PLAAT3 (Phospholipase A and acyltransferase 3) in Homo sapiens

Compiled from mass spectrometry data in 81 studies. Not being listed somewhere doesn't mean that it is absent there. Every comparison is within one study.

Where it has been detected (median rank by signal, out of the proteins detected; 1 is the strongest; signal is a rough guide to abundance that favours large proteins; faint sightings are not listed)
* germinal vesicle oocytes  rank 1200 of 6000 (1 study)
* 2-cell embryo  rank 1300 of 6100 (1 study)
* brainstem  rank 1500 of 4000 (1 study)
* substantia nigra  rank 1800 of 5000 (2 studies, 1500 to 2000)
* mammary xenograft tumor (Homo sapiens with Mus musculus)  rank 2800 of 8100 (1 study)
* ChiPS4 cells  rank 2000 of 3900 (1 study)
* pluripotent stem cells  rank 2400 of 5600 (1 study)
* cultured adipocytes  rank 2700 of 6000 (1 study)
* motor cortex  rank 1900 of 3000 (1 study)
* hippocampus  rank 2300 of 4100 (1 study)
* OE33 cells  rank 2400 of 4600 (2 studies, 1800 to 3000)
* Huh7 cells  rank 3600 of 9000 (4 studies, 2800 to 5800)
* jejunal enteroids  rank 3100 of 6700 (1 study)
* white matter  rank 2300 of 3600 (3 studies, 790 to 2500)
* granulosa cells  rank 3000 of 5700 (1 study)
* Calu-3 cells (Homo sapiens with Severe acute respiratory syndrome coronavirus 2)  rank 3700 of 7400 (1 study)
* frontal cortex  rank 2900 of 4100 (1 study)
* iPSC-derived retinal pigment epithelium  rank 3900 of 7600 (1 study)
* anterior lens capsule  rank 3300 of 5500 (1 study)
* MDA-MB-231 cells  rank 4300 of 9300 (5 studies, 3000 to 4500)
* KM12SM cells  rank 3800 of 6700 (1 study)
* A549 cells (Homo sapiens with Influenza B virus)  rank 3400 of 5300 (1 study)
* KM12C cells  rank 3900 of 6800 (1 study)
* LPS141 cells  rank 4300 of 8200 (1 study)
* A549 cells  rank 4100 of 7300 (5 studies, 3900 to 5500)
* Capan-2 cells  rank 3400 of 4900 (1 study)
* HAP1 cells  rank 4300 of 7600 (5 studies, 2100 to 5300)
* breast  rank 4200 of 7300 (1 study)
* HT-29 cells  rank 4900 of 9400 (2 studies, 3400 to 6300)
* temporal cortex  rank 3700 of 5300 (1 study)
* thoracic aorta  rank 4300 of 6800 (1 study)
* myocardium  rank 4100 of 6000 (1 study)
* MFM223 and MDA-MB-231 cells  rank 4500 of 6900 (1 study)
* induced pluripotent stem cells  rank 4900 of 7900 (5 studies, 2700 to 6000)
* 1321N1 cells  rank 5900 of 11000 (1 study)
* AsPC-1 cells  rank 4700 of 6700 (1 study)
* SW1463 cells  rank 5400 of 8600 (1 study)
* SK-MEL-2 cells  rank 5400 of 8000 (1 study)
* SK-MEL-28 cells  rank 6400 of 11000 (1 study)
* MDA-MB-468 cells  rank 6700 of 11000 (1 study)
* PSN1 cells  rank 6200 of 8900 (1 study)

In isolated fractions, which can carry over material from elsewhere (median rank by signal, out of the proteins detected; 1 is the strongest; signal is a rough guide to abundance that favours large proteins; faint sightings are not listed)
* cingulate gyrus, sarkosyl-insoluble fraction  rank 170 of 1100 (1 study)
* brain, sarkosyl-insoluble fraction  rank 500 of 2500 (1 study)
* brain white matter, myelin  rank 940 of 4600 (1 study)

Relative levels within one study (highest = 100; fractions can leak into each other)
* pleura cancer cell lines 100, stomach cancer cell lines 69, kidney cancer cell lines 52, central nervous system cancer cell lines 49, down to biliary tract cancer cell lines 7
* HCC1419 cells 100, T47D cells 41, CAL-51 cells 40, MDA-MB-157 cells 24, down to BT-20 cells 14
* MDA-MB-231 cells 100, MDA-MB-468 cells 91, HCC1937 cells 45, SUM185PE cells 27, down to HCC2157 cells 18
* COG-LL-356h cells 100, CCRF-SB cells 93, LC4-1 cells 34, P12-ICHIKAWA cells 31, down to 697 cells 20
* Huh7 cells 100, HLF cells 71, HLE cells 66, PH5CH hepatocytes 63, down to SNU-182 cells 3
* Huh7 cells 100, PH5CM-LTb1 cells 97, HLF cells 71, HLE cells 66, down to SNU-182 cells 3

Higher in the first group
* elesclomol with CuCl2 vs vehicle (DMSO), in human HT-1080 fibrosarcoma cells: 2.2-fold (n=3)
* RSL3 vs vehicle (DMSO), in human HT-1080 fibrosarcoma cells: 1.4-fold (n=3)
* 10 mM FAC with copper vs untreated, in human Huh7 hepatoma cells: 1.5-fold (n=4)
* iPSC 201B7 vs parental dermal fibroblasts, in human induced pluripotent stem cells 201B7 vs human dermal fibroblasts HDF1388 in culture: quantified only in iPSC (n=3)
* differentiation day 1 (24 h) vs proliferating myoblasts (day -1), in immortalized human KM155C25 skeletal muscle satellite cells: 1.4-fold (n=3)
* differentiation day 2 (48 h) vs proliferating myoblasts (day -1), in immortalized human KM155C25 skeletal muscle satellite cells: 1.6-fold (n=3)
* differentiation day 3 (72 h) vs proliferating myoblasts (day -1), in immortalized human KM155C25 skeletal muscle satellite cells: 1.6-fold (n=3)
* differentiation day 4 (96 h) vs proliferating myoblasts (day -1), in immortalized human KM155C25 skeletal muscle satellite cells: 1.5-fold (n=3)
* radioresistant OE33R vs parental radiosensitive OE33P, in human OE33 oesophageal adenocarcinoma cells: 3.1-fold (n=4)
* RMC-7977 (168 h) vs DMSO, in human PANC-1 pancreatic cancer cells: 2-fold (n=3)
* day 8 vs day 0 of neuronal induction, 2D culture, in human ReNcell neural stem cells differentiated into neurons: 1.5-fold (n=2)
* day 18 vs day 0 of neuronal induction, 2D culture, in human ReNcell neural stem cells differentiated into neurons: 1.9-fold (n=2)
* day 8 vs day 0 of neuronal induction, 3D culture, in human ReNcell neural stem cells differentiated into neurons: 1.5-fold (n=2)
* day 18 vs day 0 of neuronal induction, 3D culture, in human ReNcell neural stem cells differentiated into neurons: 1.6-fold (n=2)
* rosiglitazone vs DMSO (4 days), in in vitro differentiated human SGBS adipocytes: 2-fold (n=4)
* 10 µM AKR1C1 inhibitor vs DMSO (4 days), in in vitro differentiated human SGBS adipocytes: 1.7-fold (n=4)
* 10 µM BPS vs DMSO (4 days), in in vitro differentiated human SGBS adipocytes: 1.7-fold (n=4)
* 10 µM TBBPS vs DMSO (4 days), in in vitro differentiated human SGBS adipocytes: 1.6-fold (n=4); this study has 4 more such comparisons
* FT671 vs DMSO, undifferentiated, in human SH-SY5Y neuroblastoma cells: quantified only in Undiff FT671 (n=3)
* differentiation for 10 days vs undifferentiated, wild type, in human SH-SY5Y neuroblastoma cells: quantified only in WT differentiated 10 (n=3)
* 1 nM R1881 for 28 h vs DMSO, in human VCaP prostate cancer cells after 2 days in hormone-deprived medium: 2.2-fold (n=3)

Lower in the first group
* triple-negative breast tumor vs matched adjacent non-tumor tissue, in surgically resected breast tissue from patients with triple-negative breast cancer: 1.8-fold (n=9)
* SARS-CoV-2 infection (24 h) vs mock, in human Calu-3 cells: 1.3-fold (n=3)
* TGFB1 (10 ng/mL, 48 h) vs untreated, in human HCCLM3 hepatocellular carcinoma cells: 11-fold (n=3)
* MERS-CoV infection (24 h) vs mock, in human Huh7 hepatoma cells: 1.4-fold (n=3)
* day 1 vs day 0 of neuronal differentiation, in H9 human embryonic stem cells differentiating into induced neurons by NGN2 induction: 1.9-fold (n=2)
* day 2 vs day 0 of neuronal differentiation, in H9 human embryonic stem cells differentiating into induced neurons by NGN2 induction: 2.9-fold (n=2)
* day 4 vs day 0 of neuronal differentiation, in H9 human embryonic stem cells differentiating into induced neurons by NGN2 induction: 7.1-fold (n=2)
* day 6 vs day 0 of neuronal differentiation, in H9 human embryonic stem cells differentiating into induced neurons by NGN2 induction: 6.8-fold (n=2); this study has 3 more such comparisons
* day 17 of differentiation vs day 0, in human induced pluripotent stem cells differentiated into keratinocytes in culture: 6-fold (n=5)
* squamous cell carcinoma vs adenocarcinoma, in early-stage non-small cell lung cancer tumours: 1.7-fold (n=32)
* large cell neuroendocrine carcinoma vs adenocarcinoma, in early-stage non-small cell lung cancer tumours: 1.6-fold (n=10)
* IFN-γ (48 h) vs no IFN-γ, both with negative control siRNA, in human NCI-H1944 lung adenocarcinoma cells: 1.3-fold (n=3)
* IFN-γ (48 h) vs no IFN-γ, both with PTP4A1 siRNA, in human NCI-H1944 lung adenocarcinoma cells: 1.3-fold (n=3)
* 10 µM TBBPA vs DMSO (8 days), in in vitro differentiated human SGBS adipocytes: 1.5-fold (n=4)
* 10 µM TCBPA vs DMSO (8 days), in in vitro differentiated human SGBS adipocytes: 1.5-fold (n=4)

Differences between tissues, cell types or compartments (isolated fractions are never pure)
* primary adipocytes vs stromal vascular fraction, in Homo sapiens: 7-fold higher (n=7)
* HepG2 cells vs PH5CH hepatocytes, in Homo sapiens: quantified only in PH5CH (n=3)
* whole adipose tissue vs stromal vascular fraction, in Homo sapiens: 4.2-fold higher (n=7)
* white matter vs cortex in control brain, in laser-microdissected formalin-fixed post-mortem human brain tissue: quantified only in control white matter (n=3)